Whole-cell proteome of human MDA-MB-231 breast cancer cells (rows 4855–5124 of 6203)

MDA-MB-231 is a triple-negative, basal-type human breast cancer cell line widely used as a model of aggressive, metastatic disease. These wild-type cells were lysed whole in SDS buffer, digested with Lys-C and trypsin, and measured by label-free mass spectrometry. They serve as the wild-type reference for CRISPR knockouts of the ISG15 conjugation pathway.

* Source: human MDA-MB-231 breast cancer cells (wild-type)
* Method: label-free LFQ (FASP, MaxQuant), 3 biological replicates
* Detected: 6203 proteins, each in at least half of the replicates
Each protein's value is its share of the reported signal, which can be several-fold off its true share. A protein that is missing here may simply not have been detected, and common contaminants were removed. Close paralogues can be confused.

| symbol | description | share (ppm) | found in |
| --- | --- | --- | --- |
| PEX1 | Peroxisomal ATPase PEX1 | 4.5 | 3/3 |
| SIRT5 | NAD-dependent protein deacylase sirtuin-5, mitochondrial | 4.5 | 3/3 |
| SAC3D1 | SAC3 domain-containing protein 1 | 4.4 | 3/3 |
| GSKIP | GSK3B-interacting protein | 4.4 | 3/3 |
| TRIP4 | Activating signal cointegrator 1 | 4.4 | 3/3 |
| TPMT | Thiopurine S-methyltransferase | 4.4 | 3/3 |
| CRYBG1 | Beta/gamma crystallin domain-containing protein 1 | 4.4 | 3/3 |
| ECM1 | Extracellular matrix protein 1 | 4.4 | 3/3 |
| SLC37A4 | Glucose-6-phosphate exchanger SLC37A4 | 4.4 | 3/3 |
| CDH4 | Cadherin-4 | 4.4 | 3/3 |
| FZD2 | Frizzled-2 | 4.4 | 3/3 |
| GUSB | Beta-glucuronidase | 4.4 | 3/3 |
| CCDC12 | Coiled-coil domain-containing protein 12 | 4.4 | 3/3 |
| STEAP2 | Metalloreductase STEAP2 | 4.4 | 3/3 |
| TFPI2 | Tissue factor pathway inhibitor 2 | 4.4 | 3/3 |
| HEMK2 | Methyltransferase HEMK2 | 4.4 | 3/3 |
| RAB11FIP1 | Rab11 family-interacting protein 1 | 4.4 | 3/3 |
| GPR107 | Protein GPR107 | 4.4 | 3/3 |
| SKIC8 | Superkiller complex protein 8 | 4.4 | 3/3 |
| NVL | Nuclear valosin-containing protein-like | 4.4 | 3/3 |
| SLC11A2 | Natural resistance-associated macrophage protein 2 | 4.4 | 3/3 |
| PHKB | Phosphorylase b kinase regulatory subunit beta | 4.4 | 3/3 |
| APBB1 | Amyloid beta precursor protein binding family B member 1 | 4.4 | 3/3 |
| ZBTB7A | Zinc finger and BTB domain-containing protein 7A | 4.4 | 3/3 |
| LENG8 | Leukocyte receptor cluster member 8 | 4.4 | 3/3 |
| ELP5 | Elongator complex protein 5 | 4.4 | 3/3 |
| INTS4 | Integrator complex subunit 4 | 4.4 | 3/3 |
| SRFBP1 | Serum response factor-binding protein 1 | 4.4 | 3/3 |
| POLD3 | DNA polymerase delta subunit 3 | 4.4 | 3/3 |
| PRKD2 | Serine/threonine-protein kinase D2 | 4.4 | 3/3 |
| NCOR2 | Nuclear receptor corepressor 2 | 4.3 | 3/3 |
| SMAD5 | Mothers against decapentaplegic homolog 5 | 4.3 | 3/3 |
| NDUFAF5 | Arginine-hydroxylase NDUFAF5, mitochondrial | 4.3 | 3/3 |
| DDX60 | Probable ATP-dependent RNA helicase DDX60 | 4.3 | 3/3 |
| TTPAL | Alpha-tocopherol transfer protein-like | 4.3 | 3/3 |
| POLR3B | DNA-directed RNA polymerase III subunit RPC2 | 4.3 | 3/3 |
| BORCS6 | BLOC-1-related complex subunit 6 | 4.3 | 3/3 |
| SPG21 | Maspardin | 4.3 | 3/3 |
| VIPAS39 | Spermatogenesis-defective protein 39 homolog | 4.3 | 3/3 |
| ENDOD1 | Endonuclease domain-containing 1 protein | 4.3 | 3/3 |
| LACC1 | Purine nucleoside phosphorylase LACC1 | 4.3 | 3/3 |
| TRIM2 | Tripartite motif-containing protein 2 | 4.3 | 3/3 |
| FOSL2 | Fos-related antigen 2 | 4.3 | 3/3 |
| MALT1 | Mucosa-associated lymphoid tissue lymphoma translocation protein 1 | 4.3 | 3/3 |
| TRIM38 | E3 ubiquitin-protein ligase TRIM38 | 4.3 | 3/3 |
| CNTNAP1 | Contactin-associated protein 1 | 4.3 | 3/3 |
| TRAFD1 | TRAF-type zinc finger domain-containing protein 1 | 4.3 | 3/3 |
| IRS2 | Insulin receptor substrate 2 | 4.3 | 3/3 |
| VPS26B | Vacuolar protein sorting-associated protein 26B | 4.3 | 3/3 |
| PLSCR3 | Phospholipid scramblase 3 | 4.3 | 3/3 |
| ZC3H13 | Zinc finger CCCH domain-containing protein 13 | 4.3 | 3/3 |
| BSDC1 | BSD domain-containing protein 1 | 4.3 | 3/3 |
| WIPI2 | WD repeat domain phosphoinositide-interacting protein 2 | 4.2 | 3/3 |
| FAM83D | Protein FAM83D | 4.2 | 3/3 |
| TNFRSF10A | Tumor necrosis factor receptor superfamily member 10A | 4.2 | 3/3 |
| PDCD4 | Programmed cell death protein 4 | 4.2 | 3/3 |
| TIMM17B | Mitochondrial import inner membrane translocase subunit Tim17-B | 4.2 | 3/3 |
| GLE1 | mRNA export factor GLE1 | 4.2 | 3/3 |
| OCC1 | Overexpressed in colon carcinoma 1 protein | 4.2 | 3/3 |
| SLC39A10 | Zinc transporter ZIP10 | 4.2 | 3/3 |
| MLPH | Melanophilin | 4.2 | 3/3 |
| AMIGO2 | Amphoterin-induced protein 2 | 4.2 | 3/3 |
| CDC42EP3 | Cdc42 effector protein 3 | 4.2 | 3/3 |
| GTF3C1 | General transcription factor 3C polypeptide 1 | 4.2 | 3/3 |
| LHPP | Phospholysine phosphohistidine inorganic pyrophosphate phosphatase | 4.2 | 3/3 |
| ZMYM4 | Zinc finger MYM-type protein 4 | 4.2 | 3/3 |
| PHACTR4 | Phosphatase and actin regulator 4 | 4.2 | 3/3 |
| AVEN | Cell death regulator Aven | 4.2 | 3/3 |
| DDX55 | ATP-dependent RNA helicase DDX55 | 4.2 | 3/3 |
| GGA3 | ADP-ribosylation factor-binding protein GGA3 | 4.2 | 3/3 |
| NFYC | Nuclear transcription factor Y subunit gamma | 4.2 | 3/3 |
| CLTCL1 | Clathrin heavy chain 2 | 4.2 | 3/3 |
| RMC1 | Regulator of MON1-CCZ1 complex | 4.2 | 3/3 |
| FANCA | Fanconi anemia group A protein | 4.2 | 3/3 |
| RABEP2 | Rab GTPase-binding effector protein 2 | 4.2 | 3/3 |
| MRM1 | rRNA methyltransferase 1, mitochondrial | 4.2 | 3/3 |
| PDSS2 | All trans-polyprenyl-diphosphate synthase PDSS2 | 4.2 | 3/3 |
| ARL6IP6 | ADP-ribosylation factor-like protein 6-interacting protein 6 | 4.2 | 3/3 |
| H1-5 | Histone H1.5 | 4.2 | 3/3 |
| THEM4 | Acyl-coenzyme A thioesterase THEM4 | 4.2 | 3/3 |
| PHKA1 | Phosphorylase b kinase regulatory subunit alpha, skeletal muscle isoform | 4.2 | 3/3 |
| FHIP1B | FHF complex subunit HOOK-interacting protein 1B | 4.1 | 3/3 |
| TBC1D22A | TBC1 domain family member 22A | 4.1 | 3/3 |
| C5orf22 | UPF0489 protein C5orf22 | 4.1 | 3/3 |
| AKR1D1 | Aldo-keto reductase family 1 member D1 | 4.1 | 3/3 |
| POMGNT2 | Protein O-linked-mannose beta-1,4-N-acetylglucosaminyltransferase 2 | 4.1 | 3/3 |
| RFK | Riboflavin kinase | 4.1 | 3/3 |
| ANK2 | Ankyrin-2 | 4.1 | 3/3 |
| HLA-DMA | HLA class II histocompatibility antigen, DM alpha chain | 4.1 | 3/3 |
| WASH6P/WASH3P/WASH2P/… | WAS protein family homolog 6 | 4.1 | 3/3 |
| FBXO30 | F-box only protein 30 | 4.1 | 3/3 |
| FADS3 | Fatty acid desaturase 3 | 4.1 | 3/3 |
| FOXJ3 | Forkhead box protein J3 | 4.1 | 3/3 |
| DGUOK | Deoxyguanosine kinase, mitochondrial | 4.1 | 3/3 |
| EPN2 | Epsin-2 | 4.1 | 3/3 |
| CHM | Rab proteins geranylgeranyltransferase component A 1 | 4.1 | 3/3 |
| C1GALT1C1 | C1GALT1-specific chaperone 1 | 4.1 | 3/3 |
| TCEAL3/TCEAL5/TCEAL6 | Transcription elongation factor A protein-like 3 | 4.1 | 3/3 |
| SLC9A7 | Sodium/hydrogen exchanger 7 | 4.1 | 3/3 |
| POLR2D | DNA-directed RNA polymerase II subunit RPB4 | 4.1 | 3/3 |
| ACTR8 | Actin-related protein 8 | 4.1 | 3/3 |
| ZNF217 | Zinc finger protein 217 | 4.1 | 3/3 |
| CCNH | Cyclin-H | 4.1 | 3/3 |
| TMEM248 | Transmembrane protein 248 | 4.1 | 3/3 |
| UNG | Uracil-DNA glycosylase | 4.1 | 3/3 |
| ACSF3 | Malonate--CoA ligase ACSF3, mitochondrial | 4.1 | 3/3 |
| PRTFDC1 | Phosphoribosyltransferase domain-containing protein 1 | 4.1 | 3/3 |
| NFATC2IP | NFATC2-interacting protein | 4.1 | 3/3 |
| LCMT1 | Leucine carboxyl methyltransferase 1 | 4.1 | 3/3 |
| TLE1/TLE4 | Transducin-like enhancer protein 1 | 4.1 | 3/3 |
| ZBTB8OS | Protein archease | 4.1 | 3/3 |
| ATRX | Transcriptional regulator ATRX | 4 | 3/3 |
| LRRC41 | Leucine-rich repeat-containing protein 41 | 4 | 3/3 |
| TRAPPC13 | Trafficking protein particle complex subunit 13 | 4 | 3/3 |
| CYP2U1 | Cytochrome P450 2U1 | 4 | 3/3 |
| GXYLT1 | Glucoside xylosyltransferase 1 | 4 | 3/3 |
| ENO3 | Beta-enolase | 4 | 3/3 |
| CHKA | Choline kinase alpha | 4 | 3/3 |
| NCOA4 | Nuclear receptor coactivator 4 | 4 | 3/3 |
| RPE/RPEL1 | Ribulose-phosphate 3-epimerase | 4 | 3/3 |
| CHST14 | Carbohydrate sulfotransferase 14 | 4 | 3/3 |
| LRRC42 | Leucine-rich repeat-containing protein 42 | 4 | 3/3 |
| MRPL57 | Large ribosomal subunit protein mL63 | 4 | 3/3 |
| SGMS2 | Phosphatidylcholine:ceramide cholinephosphotransferase 2 | 4 | 3/3 |
| FZD6 | Frizzled-6 | 4 | 3/3 |
| ZWILCH | Protein zwilch homolog | 4 | 3/3 |
| METTL5 | rRNA N(6)-adenosine-methyltransferase METTL5 | 4 | 3/3 |
| POLB | DNA polymerase beta | 4 | 3/3 |
| GFER | FAD-linked sulfhydryl oxidase ALR | 4 | 3/3 |
| COIL | Coilin | 4 | 3/3 |
| VHL | von Hippel-Lindau disease tumor suppressor | 4 | 3/3 |
| TYW5 | tRNA wybutosine-synthesizing protein 5 | 4 | 3/3 |
| ANKRD52 | Serine/threonine-protein phosphatase 6 regulatory ankyrin repeat subunit C | 4 | 3/3 |
| RELL1 | RELT-like protein 1 | 4 | 3/3 |
| TAF6 | Transcription initiation factor TFIID subunit 6 | 4 | 3/3 |
| FBXL6 | F-box/LRR-repeat protein 6 | 4 | 3/3 |
| NBEA | Neurobeachin | 4 | 2/3 |
| RETREG2 | Reticulophagy regulator 2 | 3.9 | 3/3 |
| CNOT4 | CCR4-NOT transcription complex subunit 4 | 3.9 | 3/3 |
| ZWINT | Outer kinetochore KNL1 complex subunit ZWINT | 3.9 | 3/3 |
| SCPEP1 | Retinoid-inducible serine carboxypeptidase | 3.9 | 3/3 |
| BCL9L | B-cell CLL/lymphoma 9-like protein | 3.9 | 3/3 |
| PRORP | Mitochondrial ribonuclease P catalytic subunit | 3.9 | 3/3 |
| PTPRS | Receptor-type tyrosine-protein phosphatase S | 3.9 | 3/3 |
| FNDC3A | Fibronectin type-III domain-containing protein 3A | 3.9 | 3/3 |
| AGPAT5 | 1-acyl-sn-glycerol-3-phosphate acyltransferase epsilon | 3.9 | 3/3 |
| KIN | DNA/RNA-binding protein KIN17 | 3.9 | 3/3 |
| LLPH | Protein LLP homolog | 3.9 | 3/3 |
| FCHSD1 | F-BAR and double SH3 domains protein 1 | 3.9 | 3/3 |
| N4BP1 | NEDD4-binding protein 1 | 3.9 | 3/3 |
| FCGRT | IgG receptor FcRn large subunit p51 | 3.9 | 3/3 |
| PHF1 | PHD finger protein 1 | 3.9 | 3/3 |
| ANAPC10 | Anaphase-promoting complex subunit 10 | 3.9 | 3/3 |
| GPN3 | GPN-loop GTPase 3 | 3.9 | 3/3 |
| DOCK6 | Dedicator of cytokinesis protein 6 | 3.9 | 3/3 |
| ASPM | Abnormal spindle-like microcephaly-associated protein | 3.9 | 3/3 |
| CLDN12 | Claudin-12 | 3.9 | 3/3 |
| BNIP3 | BCL2/adenovirus E1B 19 kDa protein-interacting protein 3 | 3.9 | 3/3 |
| SRA1 | Steroid receptor RNA activator 1 | 3.9 | 3/3 |
| STX17 | Syntaxin-17 | 3.9 | 3/3 |
| SLC25A40 | Mitochondrial glutathione transporter SLC25A40 | 3.8 | 3/3 |
| MPG | DNA-3-methyladenine glycosylase | 3.8 | 3/3 |
| CEP85 | Centrosomal protein of 85 kDa | 3.8 | 3/3 |
| UVRAG | UV radiation resistance-associated gene protein | 3.8 | 3/3 |
| HAUS4 | HAUS augmin-like complex subunit 4 | 3.8 | 3/3 |
| ARFGEF3 | Brefeldin A-inhibited guanine nucleotide-exchange protein 3 | 3.8 | 3/3 |
| FBXO6 | F-box only protein 6 | 3.8 | 3/3 |
| AP1S1 | AP-1 complex subunit sigma-1A | 3.8 | 3/3 |
| ESPL1 | Separin | 3.8 | 3/3 |
| POLG2 | DNA polymerase subunit gamma-2 | 3.8 | 3/3 |
| ZMAT2 | Zinc finger matrin-type protein 2 | 3.8 | 3/3 |
| STARD13 | StAR-related lipid transfer protein 13 | 3.8 | 3/3 |
| PPP1R16A | Protein phosphatase 1 regulatory subunit 16A | 3.8 | 3/3 |
| PPT2 | Lysosomal thioesterase PPT2 | 3.8 | 3/3 |
| ITGB3 | Integrin beta-3 | 3.8 | 3/3 |
| HERC1 | Probable E3 ubiquitin-protein ligase HERC1 | 3.8 | 3/3 |
| RIPK2 | Receptor-interacting serine/threonine-protein kinase 2 | 3.8 | 3/3 |
| REEP3 | Receptor expression-enhancing protein 3 | 3.8 | 3/3 |
| COA1 | Cytochrome c oxidase assembly factor 1 homolog | 3.8 | 3/3 |
| LRRC15 | Leucine-rich repeat-containing protein 15 | 3.8 | 3/3 |
| TNK1 | Non-receptor tyrosine-protein kinase TNK1 | 3.8 | 3/3 |
| CTNNA2 | Catenin alpha-2 | 3.8 | 3/3 |
| WDFY3 | WD repeat and FYVE domain-containing protein 3 | 3.8 | 3/3 |
| RHBDD2 | Rhomboid domain-containing protein 2 | 3.8 | 3/3 |
| RPAP2 | Putative RNA polymerase II subunit B1 CTD phosphatase RPAP2 | 3.8 | 3/3 |
| EIF5A2 | Eukaryotic translation initiation factor 5A-2 | 3.8 | 2/3 |
| REV3L | DNA polymerase zeta catalytic subunit | 3.8 | 3/3 |
| SFXN4 | Sideroflexin-4 | 3.8 | 3/3 |
| RTN4IP1 | NAD(P)H oxidoreductase RTN4IP1, mitochondrial | 3.8 | 3/3 |
| SCD | Stearoyl-CoA desaturase | 3.7 | 3/3 |
| DTL | Denticleless protein homolog | 3.7 | 3/3 |
| ASL | Argininosuccinate lyase | 3.7 | 3/3 |
| RBMXL1 | RNA binding motif protein, X-linked-like-1 | 3.7 | 3/3 |
| BPTF | Nucleosome-remodeling factor subunit BPTF | 3.7 | 3/3 |
| CST3 | Cystatin-C | 3.7 | 3/3 |
| ZMYM3 | Zinc finger MYM-type protein 3 | 3.7 | 3/3 |
| MTA3 | Metastasis-associated protein MTA3 | 3.7 | 3/3 |
| CYTH2/CYTH1/CYTH3 | Cytohesin-2 | 3.7 | 3/3 |
| POM121 | Nuclear envelope pore membrane protein POM 121 | 3.7 | 3/3 |
| MARK3 | MAP/microtubule affinity-regulating kinase 3 | 3.7 | 3/3 |
| ARMCX2 | Armadillo repeat-containing X-linked protein 2 | 3.7 | 3/3 |
| FOXP4 | Forkhead box protein P4 | 3.7 | 3/3 |
| WDR20 | WD repeat-containing protein 20 | 3.7 | 3/3 |
| PRPF39 | Pre-mRNA-processing factor 39 | 3.7 | 3/3 |
| AHDC1 | Transcription factor Gibbin | 3.7 | 2/3 |
| WDR54 | WD repeat-containing protein 54 | 3.7 | 3/3 |
| CYFIP2 | Cytoplasmic FMR1-interacting protein 2 | 3.7 | 2/3 |
| MTFP1 | Mitochondrial fission process protein 1 | 3.7 | 3/3 |
| SPTY2D1 | Protein SPT2 homolog | 3.7 | 3/3 |
| CMIP | C-Maf-inducing protein | 3.7 | 3/3 |
| DNM1 | Dynamin-1 | 3.7 | 3/3 |
| POLR1D | DNA-directed RNA polymerases I and III subunit RPAC2 | 3.7 | 3/3 |
| DNAJC21 | DnaJ homolog subfamily C member 21 | 3.7 | 3/3 |
| USP25 | Ubiquitin carboxyl-terminal hydrolase 25 | 3.7 | 3/3 |
| POGLUT1 | Protein O-glucosyltransferase 1 | 3.7 | 3/3 |
| SPOUT1 | 28S rRNA (uridine-N(3))-methyltransferase | 3.7 | 3/3 |
| MRPS18C | Small ribosomal subunit protein bS18m | 3.7 | 3/3 |
| TAPT1 | Transmembrane anterior posterior transformation protein 1 homolog | 3.7 | 3/3 |
| TOX4/TOX3 | TOX high mobility group box family member 4 | 3.7 | 3/3 |
| CORO2A | Coronin-2A | 3.7 | 3/3 |
| MAP3K2 | Mitogen-activated protein kinase kinase kinase 2 | 3.7 | 3/3 |
| GALC | Galactocerebrosidase | 3.6 | 3/3 |
| WFS1 | Wolframin | 3.6 | 3/3 |
| SNUPN | Snurportin-1 | 3.6 | 3/3 |
| RPP25L | Ribonuclease P protein subunit p25-like protein | 3.6 | 3/3 |
| DOCK1 | Dedicator of cytokinesis protein 1 | 3.6 | 3/3 |
| SKIC2 | Superkiller complex protein 2 | 3.6 | 3/3 |
| GIGYF1 | GRB10-interacting GYF protein 1 | 3.6 | 3/3 |
| ELF1 | ETS-related transcription factor Elf-1 | 3.6 | 3/3 |
| PANX1 | Pannexin-1 | 3.6 | 3/3 |
| PSME3IP1 | PSME3-interacting protein | 3.6 | 3/3 |
| ATRN | Attractin | 3.6 | 3/3 |
| C2CD2L | Phospholipid transfer protein C2CD2L | 3.6 | 3/3 |
| NTAN1 | Protein N-terminal asparagine amidohydrolase | 3.6 | 3/3 |
| JUNB | Transcription factor JunB | 3.6 | 3/3 |
| USP34 | Ubiquitin carboxyl-terminal hydrolase 34 | 3.6 | 3/3 |
| SIRT1 | NAD-dependent protein deacetylase sirtuin-1 | 3.6 | 3/3 |
| SGCE | Epsilon-sarcoglycan | 3.6 | 3/3 |
| COX17 | Cytochrome c oxidase copper chaperone | 3.6 | 3/3 |
| CDK2AP1/CDK2AP2 | Cyclin-dependent kinase 2-associated protein 1 | 3.6 | 3/3 |
| AKT2 | RAC-beta serine/threonine-protein kinase | 3.6 | 3/3 |
| TRABD | TraB domain-containing protein | 3.6 | 3/3 |
| SETDB1 | Histone-lysine N-methyltransferase SETDB1 | 3.6 | 3/3 |
| POMGNT1 | Protein O-linked-mannose beta-1,2-N-acetylglucosaminyltransferase 1 | 3.6 | 3/3 |
| SLC15A4 | Solute carrier family 15 member 4 | 3.5 | 3/3 |
| SUMF1 | Formylglycine-generating enzyme | 3.5 | 3/3 |
| SEZ6L2 | Seizure 6-like protein 2 | 3.5 | 3/3 |
| FBXO28 | F-box only protein 28 | 3.5 | 3/3 |
| NHEJ1 | Non-homologous end-joining factor 1 | 3.5 | 3/3 |
| CLU | Clusterin | 3.5 | 3/3 |
| XRCC4 | DNA repair protein XRCC4 | 3.5 | 3/3 |
| IP6K1 | Inositol hexakisphosphate kinase 1 | 3.5 | 3/3 |
| LYRM7 | Complex III assembly factor LYRM7 | 3.5 | 3/3 |
| CUL9 | Cullin-9 | 3.5 | 2/3 |
| HEATR5A | HEAT repeat-containing protein 5A | 3.5 | 3/3 |
| ATP7A | Copper-transporting ATPase 1 | 3.5 | 3/3 |
| CCDC91 | Coiled-coil domain-containing protein 91 | 3.5 | 3/3 |
| RWDD4 | RWD domain-containing protein 4 | 3.5 | 3/3 |
| UBE2J1 | Ubiquitin-conjugating enzyme E2 J1 | 3.5 | 3/3 |
| SMIM13 | Small integral membrane protein 13 | 3.5 | 2/3 |
| FKBP7 | Peptidyl-prolyl cis-trans isomerase FKBP7 | 3.5 | 3/3 |
| PRMT9 | Protein arginine N-methyltransferase 9 | 3.5 | 3/3 |
| MRM2 | rRNA methyltransferase 2, mitochondrial | 3.4 | 3/3 |
| CBX1 | Chromobox protein homolog 1 | 3.4 | 3/3 |
| TMEM115 | Transmembrane protein 115 | 3.4 | 2/3 |
| TEAD1/TEAD3 | Transcriptional enhancer factor TEF-1 | 3.4 | 3/3 |
| RPS6KB2 | Ribosomal protein S6 kinase beta-2 | 3.4 | 3/3 |
| TNC | Tenascin | 3.4 | 3/3 |
| ROR1 | Inactive tyrosine-protein kinase transmembrane receptor ROR1 | 3.4 | 3/3 |
| CEMIP2 | Cell surface hyaluronidase CEMIP2 | 3.4 | 3/3 |